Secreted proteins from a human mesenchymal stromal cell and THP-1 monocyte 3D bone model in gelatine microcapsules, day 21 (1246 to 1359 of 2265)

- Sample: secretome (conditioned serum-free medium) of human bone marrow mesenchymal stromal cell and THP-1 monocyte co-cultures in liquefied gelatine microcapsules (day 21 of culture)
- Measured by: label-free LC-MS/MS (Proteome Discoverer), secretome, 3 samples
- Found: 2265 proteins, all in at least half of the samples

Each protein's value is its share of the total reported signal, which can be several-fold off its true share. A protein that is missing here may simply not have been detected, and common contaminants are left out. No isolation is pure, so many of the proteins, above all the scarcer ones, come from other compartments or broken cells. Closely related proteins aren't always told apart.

| Rank | Gene name | Name | Abundance (ppm) | Found in | Annotated in |
| --- | --- | --- | --- | --- | --- |
| 1246 | DDX6 | Probable ATP-dependent RNA helicase DDX6 | 15 | 2/3 | cytoplasm and p-body |
| 1247 | HGS | Hepatocyte growth factor-regulated tyrosine kinase substrate | 15 | 2/3 | cytoplasm and early endosome membrane |
| 1248 | NECAP2 | Adaptin ear-binding coat-associated protein 2 | 15 | 2/3 | cytoplasmic vesicle and clathrin-coated vesicle membrane |
| 1249 | LMAN1 | Protein ERGIC-53 | 15 | 2/3 | endoplasmic reticulum and Golgi |
| 1250 | PPP2R2A | Serine/threonine-protein phosphatase 2A 55 kDa regulatory subunit B alpha isoform | 15 | 2/3 |  |
| 1251 | SGTA | Small glutamine-rich tetratricopeptide repeat-containing protein alpha | 15 | 2/3 | cytoplasm and nucleus |
| 1252 | HMGCS1 | Hydroxymethylglutaryl-CoA synthase, cytoplasmic | 15 | 2/3 | cytoplasm |
| 1253 | WDR12 | Ribosome biogenesis protein WDR12 | 15 | 2/3 | nucleus and nucleolus |
| 1254 | CXCL8 | Interleukin-8 | 15 | 2/3 | secreted |
| 1255 | USP5 | Ubiquitin carboxyl-terminal hydrolase 5 | 15 | 2/3 | cytoplasm and stress granule |
| 1256 | ARHGEF2 | Rho guanine nucleotide exchange factor 2 | 15 | 2/3 | cytoplasm and cytoskeleton |
| 1257 | OSBP | Oxysterol-binding protein 1 | 14 | 2/3 | cytoplasm and cytosol |
| 1258 | TRIM25 | E3 ubiquitin/ISG15 ligase TRIM25 | 14 | 2/3 | cytoplasm and stress granule |
| 1259 | CCDC43 | Coiled-coil domain-containing protein 43 | 14 | 2/3 |  |
| 1260 | PYCARD | Apoptosis-associated speck-like protein containing a CARD | 14 | 2/3 | cytoplasm and inflammasome |
| 1261 | STK24 | Serine/threonine-protein kinase 24 | 14 | 2/3 | cytoplasm and nucleus |
| 1262 | NAA10 | N-alpha-acetyltransferase 10 | 14 | 2/3 | cytoplasm and nucleus |
| 1263 | TMOD3 | Tropomodulin-3 | 14 | 2/3 | cytoplasm and cytoskeleton |
| 1264 | SNRNP200 | U5 small nuclear ribonucleoprotein 200 kDa helicase | 14 | 2/3 | nucleus |
| 1265 | ATP1B3 | Sodium/potassium-transporting ATPase subunit beta-3 | 14 | 2/3 | apical cell membrane and basolateral cell membrane |
| 1266 | NSF | Vesicle-fusing ATPase | 14 | 2/3 | cytoplasm |
| 1267 | ARF3 | ADP-ribosylation factor 3 | 14 | 2/3 | Golgi and cytoplasm |
| 1268 | ZRANB2 | Zinc finger Ran-binding domain-containing protein 2 | 14 | 2/3 | nucleus |
| 1269 | DNAJA1 | DnaJ homolog subfamily A member 1 | 14 | 2/3 | membrane and cytoplasm |
| 1270 | ARPC1A | Actin-related protein 2/3 complex subunit 1A | 14 | 2/3 | cytoplasm and cytoskeleton |
| 1271 | BTF3L4 | Transcription factor BTF3 homolog 4 | 14 | 2/3 |  |
| 1272 | EIF3F | Eukaryotic translation initiation factor 3 subunit F | 14 | 2/3 | cytoplasm |
| 1273 | GLA | Alpha-galactosidase A | 14 | 2/3 | lysosome |
| 1274 | UBA7 | Ubiquitin-like modifier-activating enzyme 7 | 14 | 2/3 | cytoplasm and nucleus |
| 1275 | CST7 | Cystatin-F | 14 | 2/3 | secreted and cytoplasm |
| 1276 | RAB5C | Ras-related protein Rab-5C | 14 | 2/3 | cell membrane and early endosome membrane |
| 1277 | EIF3M | Eukaryotic translation initiation factor 3 subunit M | 14 | 2/3 | cytoplasm |
| 1278 | RAE1 | mRNA export factor RAE1 | 14 | 2/3 | cytoplasm and nucleus |
| 1279 | FUCA1 | Tissue alpha-L-fucosidase | 14 | 2/3 | lysosome |
| 1280 | NSFL1C | NSFL1 cofactor p47 | 14 | 2/3 | nucleus and Golgi |
| 1281 | EIF6 | Eukaryotic translation initiation factor 6 | 14 | 2/3 | cytoplasm and nucleus |
| 1282 | PROS1 | Vitamin K-dependent protein S | 14 | 2/3 | secreted |
| 1283 | PLCB3 | 1-phosphatidylinositol 4,5-bisphosphate phosphodiesterase beta-3 | 14 | 2/3 | cytoplasm and membrane |
| 1284 | PSMC4 | 26S proteasome regulatory subunit 6B | 14 | 2/3 | cytoplasm and nucleus |
| 1285 | CCL5 | C-C motif chemokine 5 | 14 | 2/3 | secreted |
| 1286 | SERPINA10 | Protein Z-dependent protease inhibitor | 14 | 2/3 | secreted |
| 1287 | STAMBP | STAM-binding protein | 14 | 2/3 | nucleus and membrane |
| 1288 | LRG1 | Leucine-rich alpha-2-glycoprotein | 14 | 2/3 | secreted |
| 1289 | CTTN | Src substrate cortactin | 14 | 2/3 | cytoplasm and cytoskeleton |
| 1290 | GART | Trifunctional purine biosynthetic protein adenosine-3 | 14 | 2/3 |  |
| 1291 | NHERF1 | Na(+)/H(+) exchange regulatory cofactor NHE-RF1 | 14 | 2/3 | cytoplasm and apical cell membrane |
| 1292 | COPS5 | COP9 signalosome complex subunit 5 | 14 | 2/3 | cytoplasm and cytosol |
| 1293 | KYNU | Kynureninase | 13 | 2/3 | cytoplasm and cytosol |
| 1294 | EPS15L1 | Epidermal growth factor receptor substrate 15-like 1 | 13 | 2/3 | cell membrane and nucleus |
| 1295 | SOD3 | Extracellular superoxide dismutase [Cu-Zn] | 13 | 2/3 | secreted and extracellular space |
| 1296 | PSME3 | Proteasome activator complex subunit 3 | 13 | 2/3 | nucleus and cytoplasm |
| 1297 | EPDR1 | Mammalian ependymin-related protein 1 | 13 | 2/3 | lysosome and secreted |
| 1298 | UFD1 | Ubiquitin recognition factor in ER-associated degradation protein 1 | 13 | 2/3 | nucleus and cytoplasm |
| 1299 | HPCAL1 | Hippocalcin-like protein 1 | 13 | 2/3 | membrane |
| 1300 | ASPH | Aspartyl/asparaginyl beta-hydroxylase | 13 | 2/3 | endoplasmic reticulum and sarcoplasmic reticulum membrane |
| 1301 | CRTAP | Cartilage-associated protein | 13 | 2/3 | secreted and extracellular space |
| 1302 | TXLNA | Alpha-taxilin | 13 | 2/3 |  |
| 1303 | DDT | D-dopachrome decarboxylase | 13 | 2/3 | cytoplasm |
| 1304 | HDAC2 | Histone deacetylase 2 | 13 | 2/3 | nucleus and cytoplasm |
| 1305 | METAP2 | Methionine aminopeptidase 2 | 13 | 2/3 | cytoplasm |
| 1306 | PPP1CC | Serine/threonine-protein phosphatase PP1-gamma catalytic subunit | 13 | 2/3 | cytoplasm and nucleus |
| 1307 | NOLC1 | Nucleolar and coiled-body phosphoprotein 1 | 13 | 2/3 | nucleus and nucleolus |
| 1308 | SCAF4 | SR-related and CTD-associated factor 4 | 13 | 2/3 | nucleus |
| 1309 | SUMF2 | Inactive C-alpha-formylglycine-generating enzyme 2 | 13 | 2/3 | endoplasmic reticulum |
| 1310 | TMED2 | Transmembrane emp24 domain-containing protein 2 | 13 | 2/3 | cytoplasmic vesicle membrane and cytoplasmic vesicle |
| 1311 | ZC3H18 | Zinc finger CCCH domain-containing protein 18 | 13 | 2/3 | nucleus |
| 1312 | PDXK | Pyridoxal kinase | 13 | 2/3 | cytoplasm and cytosol |
| 1313 | ACAT1 | Acetyl-CoA acetyltransferase, mitochondrial | 13 | 2/3 | mitochondrion |
| 1314 | OAF | Out at first protein homolog | 13 | 2/3 |  |
| 1315 | GRPEL1 | GrpE protein homolog 1, mitochondrial | 13 | 2/3 | mitochondrion |
| 1316 | S100A13 | Protein S100-A13 | 13 | 2/3 | cytoplasm and secreted |
| 1317 | PSMC2 | 26S proteasome regulatory subunit 7 | 13 | 2/3 | cytoplasm |
| 1318 | PSMD2 | 26S proteasome non-ATPase regulatory subunit 2 | 13 | 2/3 |  |
| 1319 | MYADM | Myeloid-associated differentiation marker | 13 | 2/3 | membrane |
| 1320 | RPS23 | Small ribosomal subunit protein uS12 | 13 | 3/3 | cytoplasm and cytosol |
| 1321 | MOB1A | MOB kinase activator 1A | 13 | 2/3 |  |
| 1322 | ACY1 | Aminoacylase-1 | 13 | 2/3 | cytoplasm |
| 1323 | PSMD6 | 26S proteasome non-ATPase regulatory subunit 6 | 13 | 2/3 |  |
| 1324 | FERMT2 | Fermitin family homolog 2 | 12 | 2/3 | cytoplasm and cell cortex |
| 1325 | UBR4 | E3 ubiquitin-protein ligase UBR4 | 12 | 2/3 | cytoplasm and cytoskeleton |
| 1326 | SQOR | Sulfide:quinone oxidoreductase, mitochondrial | 12 | 2/3 | mitochondrion |
| 1327 | DCUN1D1 | DCN1-like protein 1 | 12 | 2/3 | nucleus and cytoplasm |
| 1328 | UROD | Uroporphyrinogen decarboxylase | 12 | 2/3 | cytoplasm and cytosol |
| 1329 | STX7 | Syntaxin-7 | 12 | 2/3 | early endosome membrane |
| 1330 | RPL23 | Large ribosomal subunit protein uL14 | 12 | 2/3 | cytoplasm |
| 1331 | METAP1 | Methionine aminopeptidase 1 | 12 | 2/3 | cytoplasm |
| 1332 | PYM1 | Partner of Y14 and mago | 12 | 2/3 | cytoplasm and nucleus |
| 1333 | EIF3D | Eukaryotic translation initiation factor 3 subunit D | 12 | 2/3 | cytoplasm |
| 1334 | ADA2 | Adenosine deaminase 2 | 12 | 2/3 | secreted |
| 1335 | SHMT2 | Serine hydroxymethyltransferase, mitochondrial | 12 | 2/3 | mitochondrion and cytoplasm |
| 1336 | RPS17 | Small ribosomal subunit protein eS17 | 12 | 2/3 | cytoplasm and nucleus |
| 1337 | LSM8 | U6 snRNA-associated Sm-like protein LSm8 | 12 | 2/3 | nucleus |
| 1338 | KLKB1 | Plasma kallikrein | 12 | 3/3 | secreted |
| 1339 | BAG2 | BAG family molecular chaperone regulator 2 | 12 | 2/3 |  |
| 1340 | ATP6V1E1 | V-type proton ATPase subunit E 1 | 12 | 2/3 | apical cell membrane and cytoplasmic vesicle |
| 1341 | TWF1 | Twinfilin-1 | 12 | 2/3 | cytoplasm and cytoskeleton |
| 1342 | RPL35 | Large ribosomal subunit protein uL29 | 12 | 2/3 | cytoplasm |
| 1343 | GCLC | Glutamate--cysteine ligase catalytic subunit | 12 | 2/3 |  |
| 1344 | UBE2M | NEDD8-conjugating enzyme Ubc12 | 12 | 2/3 |  |
| 1345 | AP1S2 | AP-1 complex subunit sigma-2 | 12 | 2/3 | Golgi and cytoplasmic vesicle membrane |
| 1346 | HNRNPA0 | Heterogeneous nuclear ribonucleoprotein A0 | 12 | 2/3 | nucleus |
| 1347 | CHMP5 | Charged multivesicular body protein 5 | 12 | 2/3 | cytoplasm and cytosol |
| 1348 | RPL28 | Large ribosomal subunit protein eL28 | 12 | 2/3 | cytoplasm |
| 1349 | CUL4B | Cullin-4B | 12 | 2/3 | cytoplasm and nucleus |
| 1350 | MTHFD1 | C-1-tetrahydrofolate synthase, cytoplasmic | 12 | 2/3 | cytoplasm |
| 1351 | FKBP7 | Peptidyl-prolyl cis-trans isomerase FKBP7 | 12 | 2/3 | endoplasmic reticulum |
| 1352 | RPN2 | Dolichyl-diphosphooligosaccharide--protein glycosyltransferase subunit 2 | 12 | 3/3 | endoplasmic reticulum |
| 1353 | SDC2 | Syndecan-2 | 12 | 2/3 | membrane |
| 1354 | AMY2A | Pancreatic alpha-amylase | 12 | 3/3 | secreted and extracellular space |
| 1355 | UFC1 | Ubiquitin-fold modifier-conjugating enzyme 1 | 12 | 2/3 |  |
| 1356 | PDCD10 | Programmed cell death protein 10 | 12 | 2/3 | cytoplasm and Golgi |
| 1357 | GABARAPL2 | Gamma-aminobutyric acid receptor-associated protein-like 2 | 12 | 2/3 | cytoplasmic vesicle and autophagosome |
| 1358 | MLEC | Malectin | 12 | 3/3 | endoplasmic reticulum |
| 1359 | DAZAP1 | DAZ-associated protein 1 | 12 | 2/3 | cytoplasm and nucleus |